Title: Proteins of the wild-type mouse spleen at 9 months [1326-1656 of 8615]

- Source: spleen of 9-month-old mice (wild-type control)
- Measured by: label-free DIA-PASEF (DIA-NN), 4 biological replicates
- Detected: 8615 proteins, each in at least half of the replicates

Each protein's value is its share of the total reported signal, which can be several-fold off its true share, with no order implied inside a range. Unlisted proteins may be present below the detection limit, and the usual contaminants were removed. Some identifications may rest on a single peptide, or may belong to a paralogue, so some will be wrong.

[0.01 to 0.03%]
Abhd12 (Lysophosphatidylserine lipase ABHD12) [Q99LR1]; Abhd14b (Putative protein-lysine deacylase ABHD14B) [Q8VCR7]; Acp2 (Lysosomal acid phosphatase) [P24638]; Adam10 (Disintegrin and metalloproteinase domain-containing protein 10) [O35598]; Add3 (Gamma-adducin) [Q9QYB5]; Adprh (ADP-ribosylhydrolase ARH1) [P54923]; Adss1 (Adenylosuccinate synthetase isozyme 1) [P28650]; Afg3l2 (Mitochondrial inner membrane m-AAA protease component AFG3L2) [Q8JZQ2]; Ago2 (Protein argonaute-2) [Q8CJG0]; Aimp1 (Aminoacyl tRNA synthase complex-interacting multifunctional protein 1) [P31230]; Aip (AH receptor-interacting protein) [O08915]; Akap13 (A-kinase anchor protein 13) [E9Q394]; Akr1c13 (Aldo-keto reductase family 1 member C13) [Q8VC28]; Aldh16a1 (Aldehyde dehydrogenase family 16 member A1) [Q571I9]; Aldh3a2 (Aldehyde dehydrogenase family 3 member A2) [P47740]; Amdhd1 (Probable imidazolonepropionase) [Q9DBA8]; Ankfy1 (Rabankyrin-5) [Q810B6]; Anp32e (Acidic leucine-rich nuclear phosphoprotein 32 family member E) [P97822]; Anpep (Aminopeptidase N) [P97449]; Aoc3 (Amine oxidase [copper-containing] 3) [O70423]; Ap2s1 (AP-2 complex subunit sigma) [P62743]; Apaf1 (Apoptotic protease-activating factor 1) [O88879]; Apbb1ip (Amyloid beta A4 precursor protein-binding family B member 1-interacting protein) [Q8R5A3]; Apmap (Adipocyte plasma membrane-associated protein) [Q9D7N9]; Arfgef2 (Brefeldin A-inhibited guanine nucleotide-exchange protein 2) [A2A5R2]; Arg1 (Arginase-1) [Q61176]; Arhgap4 (Rho GTPase activating protein 4) [B1AUX5]; Arl6ip5 (PRA1 family protein 3) [Q8R5J9]; Arpc1a (Actin-related protein 2/3 complex subunit 1A) [Q9R0Q6]; Arsb (Arylsulfatase B) [P50429].
Aspdh (Aspartate dehydrogenase domain-containing protein) [Q9DCQ2]; Atad3a (ATPase family AAA domain-containing protein 3A) [Q925I1]; Atp5pb (ATP synthase peripheral stalk subunit b, mitochondrial) [Q9CQQ7]; Atp6v1c1 (V-type proton ATPase subunit C 1) [Q9Z1G3]; Bank1 (B-cell scaffold protein with ankyrin repeats) [Q80VH0]; Bax (Apoptosis regulator BAX) [Q07813]; Bid (BH3-interacting domain death agonist) [P70444]; Brd4 (Bromodomain-containing protein 4) [Q9ESU6]; Bzw1 (eIF5-mimic protein 2) [Q9CQC6]; Bzw2 (eIF5-mimic protein 1) [Q2L4X1]; C1qbp (Complement component 1 Q subcomponent-binding protein, mitochondrial) [O35658]; Carhsp1 (Calcium-regulated heat stable protein 1) [Q9CR86]; Casp3 (Caspase-3) [P70677]; Casp6 (Caspase-6) [O08738]; Ccar1 (Cell division cycle and apoptosis regulator protein 1) [Q8CH18]; Ccdc124 (Coiled-coil domain-containing protein 124) [Q9D8X2]; Ccdc22 (Coiled-coil domain-containing protein 22) [Q9JIG7]; Cd22 (B-cell receptor CD22) [P35329]; Cd38 (ADP-ribosyl cyclase/cyclic ADP-ribose hydrolase 1) [P56528]; Cdc37 (Hsp90 co-chaperone Cdc37) [Q61081]; Cfdp1 (Craniofacial development protein 1) [O88271]; Cfh (Complement factor H) [P06909]; Chmp4b (Charged multivesicular body protein 4b) [Q9D8B3]; Cisd2 (CDGSH iron-sulfur domain-containing protein 2) [Q9CQB5]; Ckap5 (Cytoskeleton-associated protein 5) [A2AGT5]; Cmya5 (Cardiomyopathy-associated protein 5) [Q70KF4]; Col18a1 (Collagen alpha-1(XVIII) chain) [P39061]; Col1a1 (Collagen alpha-1(I) chain) [P11087]; Col6a6 (Collagen alpha-6(VI) chain) [Q8C6K9]; Cope (Coatomer subunit epsilon) [O89079].
Copg2 (Coatomer subunit gamma-2) [Q9QXK3]; Cops4 (COP9 signalosome complex subunit 4) [O88544]; Cox5b (Cytochrome c oxidase subunit 5B, mitochondrial) [P19536]; Cpne3 (Copine-3) [Q8BT60]; Cpsf6 (Cleavage and polyadenylation specificity factor subunit 6) [Q6NVF9]; Csad (Cysteine sulfinic acid decarboxylase) [Q9DBE0]; Ctnna1 (Catenin alpha-1) [P26231]; Ctnnb1 (Catenin beta-1) [Q02248]; Ctse (Cathepsin E) [P70269]; Ctss (Cathepsin S) [O70370]; Cybb (NADPH oxidase 2) [Q61093]; Cyc1 (Cytochrome c1, heme protein, mitochondrial) [Q9D0M3]; Cygb (Cytoglobin) [Q9CX80]; Cyp2b9 (Cytochrome P450 2B9) [P12790]; Cyp2f2 (Cytochrome P450 2F2) [P33267]; Cyp4b1 (Cytochrome P450 4B1) [Q64462]; Dcun1d1 (DCN1-like protein 1) [Q9QZ73]; Ddx42 (ATP-dependent RNA helicase DDX42) [Q810A7]; Dhdh (Trans-1,2-dihydrobenzene-1,2-diol dehydrogenase) [Q9DBB8]; Dhrs11 (Dehydrogenase/reductase SDR family member 11) [Q3U0B3]; Dmd (Dystrophin) [P11531]; Dmgdh (Dimethylglycine dehydrogenase, mitochondrial) [Q9DBT9]; Dnaja1 (DnaJ homolog subfamily A member 1) [P63037]; Dnajb1 (DnaJ homolog subfamily B member 1) [Q9QYJ3]; Dock10 (Dedicator of cytokinesis protein 10) [Q8BZN6]; Dpp4 (Dipeptidyl peptidase 4) [P28843]; Dsp (Desmoplakin) [E9Q557]; Dusp3 (Dual specificity protein phosphatase 3) [Q9D7X3]; Dut (Deoxyuridine 5'-triphosphate nucleotidohydrolase) [Q9CQ43]; Dync1i2 (Cytoplasmic dynein 1 intermediate chain 2) [O88487].
Echs1 (Enoyl-CoA hydratase, mitochondrial) [Q8BH95]; Efr3a (Protein EFR3 homolog A) [Q8BG67]; Ehd3 (EH domain-containing protein 3) [Q9QXY6]; Eif1ax (Eukaryotic translation initiation factor 1A, X-chromosomal) [Q8BMJ3]; Eif3g (Eukaryotic translation initiation factor 3 subunit G) [Q9Z1D1]; Eif3h (Eukaryotic translation initiation factor 3 subunit H) [Q91WK2]; Eif6 (Eukaryotic translation initiation factor 6) [O55135]; Emd (Emerin) [O08579]; env (Envelope polyprotein) [Q80SW4]; Ephx2 (Bifunctional epoxide hydrolase 2) [P34914]; Erh (Enhancer of rudimentary homolog) [P84089]; Esyt2 (Extended synaptotagmin-2) [Q3TZZ7]; F5 (Coagulation factor V) [O88783]; Fbp1 (Fructose-1,6-bisphosphatase 1) [Q9QXD6]; Fdxr (NADPH:adrenodoxin oxidoreductase, mitochondrial) [Q61578]; Fech (Ferrochelatase, mitochondrial) [P22315]; Fen1 (Flap endonuclease 1) [P39749]; Flii (Protein flightless-1 homolog) [Q9JJ28]; gag (Gag protein) [G4V4Z2]; Galk1 (Galactokinase) [Q9R0N0]; Gbf1 (Golgi-specific brefeldin A-resistance guanine nucleotide exchange factor 1) [Q6DFZ1]; Gc (Vitamin D-binding protein) [P21614]; Gfm1 (Elongation factor G, mitochondrial) [Q8K0D5]; Gfpt1 (Glutamine--fructose-6-phosphate aminotransferase [isomerizing] 1) [P47856]; Gmppb (Mannose-1-phosphate guanylyltransferase catalytic subunit beta) [Q8BTZ7]; Gmps (GMP synthase [glutamine-hydrolyzing]) [Q3THK7]; Gnpda1 (Glucosamine-6-phosphate deaminase 1) [O88958]; Gns (N-acetylglucosamine-6-sulfatase) [Q8BFR4]; Golga4 (Golgin subfamily A member 4) [Q91VW5]; Gp5 (Platelet glycoprotein V) [O08742].
Gps1 (COP9 signalosome complex subunit 1) [Q99LD4]; Gsdmd (Gasdermin-D) [Q9D8T2]; Gsta4 (Glutathione S-transferase A4) [P24472]; Gstt2 (Glutathione S-transferase theta-2) [Q61133]; Gucy1b1 (Guanylate cyclase soluble subunit beta-1) [O54865]; Gulo (L-gulonolactone oxidase) [P58710]; H1-0 (Histone H1.0) [P10922]; H2-DMb2 (H2-M beta 2) [Q31099]; Haao (3-hydroxyanthranilate 3,4-dioxygenase) [Q78JT3]; Hadh (Hydroxyacyl-coenzyme A dehydrogenase, mitochondrial) [Q61425]; Hbb-b2 (Hemoglobin subunit beta-2) [P02089]; Hectd1 (E3 ubiquitin-protein ligase HECTD1) [Q69ZR2]; Hibch (3-hydroxyisobutyryl-CoA hydrolase, mitochondrial) [Q8QZS1]; Hk2 (Hexokinase-2) [O08528]; Hnrnpll (Heterogeneous nuclear ribonucleoprotein L-like) [Q921F4]; Hsd17b12 (Very-long-chain 3-oxoacyl-CoA reductase) [O70503]; Hsdl2 (Hydroxysteroid dehydrogenase-like protein 2) [Q2TPA8]; Hspa1b/Hspa1a (Heat shock 70 kDa protein 1B) [P17879]; Idh3b (Isocitrate dehydrogenase [NAD] subunit, mitochondrial) [Q91VA7]; Igh (Igh protein) [Q58E56]; Ighg2b (Immunoglobulin heavy constant gamma 2B) [P01867]; Igtp (Immunity-related GTPase family M protein 3) [Q9DCE9]; Isg15 (Ubiquitin-like protein ISG15) [Q64339]; Itga3 (Integrin alpha-3) [Q62470]; Itga6 (Integrin alpha-6) [Q61739]; Itih4 (Inter alpha-trypsin inhibitor, heavy chain 4) [A6X935]; Itpa (Inosine triphosphate pyrophosphatase) [Q9D892]; Itsn2 (Intersectin-2) [Q9Z0R6]; Krt19 (Keratin, type I cytoskeletal 19) [P19001]; Krt8 (Keratin, type II cytoskeletal 8) [P11679].
Ktn1 (Kinectin) [Q61595]; Lamb2 (Laminin subunit beta-2) [Q61292]; Larp1 (La-related protein 1) [Q6ZQ58]; Lcn2 (Neutrophil gelatinase-associated lipocalin) [P11672]; Lgals3bp (Galectin-3-binding protein) [Q07797]; Lgmn (Legumain) [O89017]; Lin7c (Protein lin-7 homolog C) [O88952]; Lrrfip1 (Leucine-rich repeat flightless-interacting protein 1) [Q3UZ39]; Lsm6 (U6 snRNA-associated Sm-like protein LSm6) [P62313]; Lypla2 (Acyl-protein thioesterase 2) [Q9WTL7]; Lzic (Protein LZIC) [Q8K3C3]; M6pr (Cation-dependent mannose-6-phosphate receptor) [P24668]; Magoh/Magohb (Protein mago nashi homolog) [P61327]; Man1a1 (Mannosyl-oligosaccharide 1,2-alpha-mannosidase IA) [P45700]; Maoa (Amine oxidase [flavin-containing] A) [Q64133]; Mccc1 (Methylcrotonoyl-CoA carboxylase subunit alpha, mitochondrial) [Q99MR8]; Mccc2 (Methylcrotonoyl-CoA carboxylase beta chain, mitochondrial) [Q3ULD5]; Mcm4 (DNA replication licensing factor MCM4) [P49717]; Mfge8 (Lactadherin) [P21956]; Mia2 (Melanoma inhibitory activity protein 2) [Q91ZV0]; Mmrn1 (Multimerin-1) [B2RPV6]; Mpeg1 (Macrophage-expressed gene 1 protein) [A1L314]; Mpst (3-mercaptopyruvate sulfurtransferase) [Q99J99]; Mtap (S-methyl-5'-thioadenosine phosphorylase) [Q9CQ65]; Mtch2 (Mitochondrial carrier homolog 2) [Q791V5]; Mtrex (Exosome RNA helicase MTR4) [Q9CZU3]; Mttp (Microsomal triglyceride transfer protein large subunit) [O08601]; Mup14 (Major urinary protein 12) [A2CEK7]; Myo1e (Unconventional myosin-Ie) [E9Q634]; Myom1 (Myomesin-1) [Q62234].
Myom2 (Myomesin 2) [Q14BI5]; Nagk (N-acetyl-D-glucosamine kinase) [Q9QZ08]; Naxe (NAD(P)H-hydrate epimerase) [Q8K4Z3]; Ncf1 (Neutrophil cytosol factor 1) [Q09014]; Nckap1l (Nck-associated protein 1-like) [Q8K1X4]; Ndufa10 (NADH dehydrogenase [ubiquinone] 1 alpha subcomplex subunit 10, mitochondrial) [Q99LC3]; Ndufa13 (NADH dehydrogenase [ubiquinone] 1 alpha subcomplex subunit 13) [Q9ERS2]; Ndufa9 (NADH dehydrogenase [ubiquinone] 1 alpha subcomplex subunit 9, mitochondrial) [Q9DC69]; Ndufs3 (NADH dehydrogenase [ubiquinone] iron-sulfur protein 3, mitochondrial) [Q9DCT2]; Necap2 (Adaptin ear-binding coat-associated protein 2) [Q9D1J1]; Nipsnap3b (Protein NipSnap homolog 3B) [Q9CQE1]; Nit2 (Omega-amidase NIT2) [Q9JHW2]; Nqo2 (Ribosyldihydronicotinamide dehydrogenase [quinone]) [Q9JI75]; Nt5c1a (Cytosolic 5'-nucleotidase 1A) [A3KFX0]; Nucb2 (Nucleobindin-2) [P81117]; Nup153 (Nuclear pore complex protein Nup153) [E9Q3G8]; Nup210 (Nuclear pore membrane glycoprotein 210) [Q9QY81]; Nup214 (Nuclear pore complex protein Nup214) [Q80U93]; Nup93 (Nuclear pore complex protein Nup93) [Q8BJ71]; Nutf2 (Nuclear transport factor 2) [P61971]; Osbp (Oxysterol-binding protein 1) [Q3B7Z2]; Oxct1 (Succinyl-CoA:3-ketoacid coenzyme A transferase 1, mitochondrial) [Q9D0K2]; Pabpc4 (Polyadenylate-binding protein) [A3KFU5]; Pakap (PALM2-AKAP2 fusion protein) [O54931]; Paox (Peroxisomal N(1)-acetyl-spermine/spermidine oxidase) [Q8C0L6]; Parp4 (Protein mono-ADP-ribosyltransferase PARP4) [E9PYK3]; Parvb (Beta-parvin) [Q9ES46]; Pcmt1 (Protein-L-isoaspartate(D-aspartate) O-methyltransferase) [P23506]; Pcyox1 (Prenylcysteine oxidase 1) [Q9CQF9]; Pdlim2 (PDZ and LIM domain protein 2) [Q8R1G6].
Pds5b (Sister chromatid cohesion protein PDS5 homolog B) [Q4VA53]; Pdxk (Pyridoxal kinase) [Q8K183]; Pepd (Xaa-Pro dipeptidase) [Q11136]; Pfdn2 (Prefoldin subunit 2) [O70591]; Pfkp (ATP-dependent 6-phosphofructokinase, platelet type) [Q9WUA3]; Pik3ap1 (Phosphoinositide 3-kinase adapter protein 1) [Q9EQ32]; Pitpnb (Phosphatidylinositol transfer protein beta isoform) [P53811]; Pklr (Pyruvate kinase PKLR) [P53657]; Pkn1 (Serine/threonine-protein kinase N1) [P70268]; Pla2g15 (Lysosomal phospholipase A and acyltransferase) [Q8VEB4]; Plg (Plasminogen) [P20918]; Plxnb2 (Plexin-B2) [B2RXS4]; Pmpca (Mitochondrial-processing peptidase subunit alpha) [Q9DC61]; Polr2a (DNA-directed RNA polymerase II subunit RPB1) [P08775]; Ppa2 (Inorganic pyrophosphatase 2, mitochondrial) [Q91VM9]; Ppat (Amidophosphoribosyltransferase) [Q8CIH9]; Ppt1 (Palmitoyl-protein thioesterase 1) [O88531]; Prcp (Lysosomal Pro-X carboxypeptidase) [Q7TMR0]; Prkaa1 (5'-AMP-activated protein kinase catalytic subunit alpha-1) [Q5EG47]; Prmt1 (Protein arginine N-methyltransferase 1) [Q9JIF0]; Prpf4 (U4/U6 small nuclear ribonucleoprotein Prp4) [Q9DAW6]; Prpf6 (Pre-mRNA-processing factor 6) [Q91YR7]; Psat1 (Phosphoserine aminotransferase) [Q99K85]; Psma2 (Proteasome subunit alpha type-2) [P49722]; Psmb3 (Proteasome subunit beta type-3) [Q9R1P1]; Psmb8 (Proteasome subunit beta type-8) [P28063]; Psmd8 (26S proteasome non-ATPase regulatory subunit 8) [Q9CX56]; Psmd9 (26S proteasome non-ATPase regulatory subunit 9) [Q9CR00]; Q91Z58 (Uncharacterized protein C6orf132 homolog); Rab18 (Ras-related protein Rab-18) [P35293].
Rab21 (Ras-related protein Rab-21) [P35282]; Rab5c (Ras-related protein Rab-5C) [P35278]; Ralb (Ras-related protein Ral-B) [Q9JIW9]; Ranbp3 (Ran-binding protein 3) [Q9CT10]; Rasgrp2 (RAS guanyl-releasing protein 2) [Q9QUG9]; Rcc1 (Regulator of chromosome condensation) [Q8VE37]; Rcsd1 (CapZ-interacting protein) [Q3UZA1]; Rgs10 (Regulator of G-protein signaling 10) [Q9CQE5]; Rida (2-iminobutanoate/2-iminopropanoate deaminase) [P52760]; Rock1 (Rho-associated protein kinase 1) [P70335]; Rpa1 (Replication protein A 70 kDa DNA-binding subunit) [Q8VEE4]; Rps17 (Small ribosomal subunit protein eS17) [P63276]; Rps26 (Small ribosomal subunit protein eS26) [P62855]; Rras (Ras-related protein R-Ras) [P10833]; RTRAF (RNA transcription, translation and transport factor protein) [Q9CQE8]; Sae1 (SUMO-activating enzyme subunit 1) [Q9R1T2]; Sar1b (Small COPII coat GTPase SAR1B) [Q9CQC9]; Sbds (Ribosome maturation protein SBDS) [P70122]; Scpep1 (Retinoid-inducible serine carboxypeptidase) [Q920A5]; Sec11c (Signal peptidase complex catalytic subunit SEC11C) [Q9D8V7]; Sec13 (Protein SEC13 homolog) [Q9D1M0]; Sec16a (Protein transport protein Sec16A) [E9QAT4]; Sec22b (Vesicle-trafficking protein SEC22b) [O08547]; Sec23a (Protein transport protein Sec23A) [Q01405]; Sec23b (Protein transport protein Sec23B) [Q9D662]; Sec23ip (SEC23-interacting protein) [Q6NZC7]; Sec24d (SEC24 homolog D, COPII coat complex component) [Q6NXL1]; Septin8 (Septin-8) [Q8CHH9]; Serpina1e (Alpha-1-antitrypsin 1-5) [Q00898]; Sf1 (Splicing factor 1) [Q64213].
Sf3a3 (Splicing factor 3A subunit 3) [Q9D554]; Sfxn1 (Sideroflexin-1) [Q99JR1]; Sh3bp1 (SH3 domain-binding protein 1) [P55194]; Slc25a13 (Electrogenic aspartate/glutamate antiporter SLC25A13, mitochondrial) [Q9QXX4]; Slc44a2 (Choline transporter-like protein 2) [Q8BY89]; Slk (STE20-like serine/threonine-protein kinase) [O54988]; Smarca4 (SWI/SNF-related matrix-associated actin-dependent regulator of chromatin subfamily A member 4) [Q3TKT4]; Snap23 (Synaptosomal-associated protein 23) [O09044]; Snap29 (Synaptosomal-associated protein 29) [Q9ERB0]; Snrpd2 (Small nuclear ribonucleoprotein Sm D2) [P62317]; Sntb2 (Beta-2-syntrophin) [Q61235]; Snw1 (SNW domain-containing protein 1) [Q9CSN1]; Snx6 (Sorting nexin-6) [Q6P8X1]; Sp110 (Sp110 nuclear body protein) [Q8BVK9]; Spcs3 (Signal peptidase complex subunit 3) [Q6ZWQ7]; Spg21 (Maspardin) [Q9CQC8]; Sqor (Sulfide:quinone oxidoreductase, mitochondrial) [Q9R112]; Srp72 (Signal recognition particle subunit SRP72) [F8VQC1]; Stk10 (Serine/threonine-protein kinase 10) [O55098]; Stom (Stomatin) [P54116]; Strn (Striatin) [O55106]; Stxbp2 (Syntaxin-binding protein 2) [Q64324]; Sugt1 (Protein SGT1 homolog) [Q9CX34]; Syk (Tyrosine-protein kinase SYK) [P48025]; Tbcb (Tubulin-folding cofactor B) [Q9D1E6]; Timm13 (Mitochondrial import inner membrane translocase subunit Tim13) [P62075]; Timm44 (Mitochondrial import inner membrane translocase subunit TIM44) [O35857]; Tmem109 (Voltage-gated monoatomic cation channel TMEM109) [Q3UBX0]; Tmem43 (Transmembrane protein 43) [Q9DBS1]; Tmod3 (Tropomodulin-3) [Q9JHJ0].
Tns2 (Tensin-2) [Q8CGB6]; Tns3 (Tensin-3) [Q5SSZ5]; Tra2b (Transformer-2 protein homolog beta) [P62996]; Treml1 (Trem-like transcript 1 protein) [Q8K558]; Trip12 (E3 ubiquitin-protein ligase TRIP12) [G5E870]; Trmt112 (Multifunctional methyltransferase subunit TRM112-like protein) [Q9DCG9]; Tst (Thiosulfate sulfurtransferase) [P52196]; Ttc38 (Tetratricopeptide repeat protein 38) [A3KMP2]; Ttn (Titin) [A2ASS6]; Tubb2a (Tubulin beta-2A chain) [Q7TMM9]; Twf1 (Twinfilin-1) [Q91YR1]; Uba6 (Ubiquitin-like modifier-activating enzyme 6) [Q8C7R4]; Ublcp1 (Ubiquitin-like domain-containing CTD phosphatase 1) [Q8BGR9]; Ubxn1 (UBX domain-containing protein 1) [Q922Y1]; Uchl5 (Ubiquitin carboxyl-terminal hydrolase isozyme L5) [Q9WUP7]; Ufm1 (Ubiquitin-fold modifier 1) [P61961]; Ugt2a3 (UDP-glucuronosyltransferase 2A3) [Q8BWQ1]; Ugt2b34 (UDP-glucuronosyltransferase) [Q8K154]; Umps (Uridine 5'-monophosphate synthase) [P13439]; Uroc1 (Urocanate hydratase) [Q8VC12]; Urod (Uroporphyrinogen decarboxylase) [P70697]; Usp4 (Ubiquitin carboxyl-terminal hydrolase 4) [P35123]; Vapb (Vesicle-associated membrane protein-associated protein B) [Q9QY76]; Vps4a (Vacuolar protein sorting-associated protein 4A) [Q8VEJ9]; Vtn (Vitronectin) [P29788]; Wipf1 (WAS/WASL-interacting protein family member 1) [Q8K1I7]; Wnk1 (Serine/threonine-protein kinase WNK1) [P83741]; Xirp2 (Xin actin-binding repeat-containing protein 2) [Q4U4S6]; Xpo7 (Exportin-7) [Q9EPK7]; Xrcc5 (X-ray repair cross-complementing protein 5) [P27641].
Zc3hav1 (Zinc finger CCCH-type antiviral protein 1) [Q3UPF5].